Felis catus RNH1, Ribonuclease inhibitor

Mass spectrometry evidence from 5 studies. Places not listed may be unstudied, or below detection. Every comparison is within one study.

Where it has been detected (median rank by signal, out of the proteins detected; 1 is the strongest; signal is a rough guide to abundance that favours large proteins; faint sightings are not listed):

* renal medulla  #260 of 2400 (1 study)
* renal cortex  #340 of 2600 (1 study)
* blood serum  #740 of 1600 (1 study)
* connective tissue  #1000 of 1800 (1 study)
* skeletal muscle  #1100 of 2100 (1 study)
* brain  #920 of 1300 (1 study)
* oocytes  #1600 of 3200 (1 study)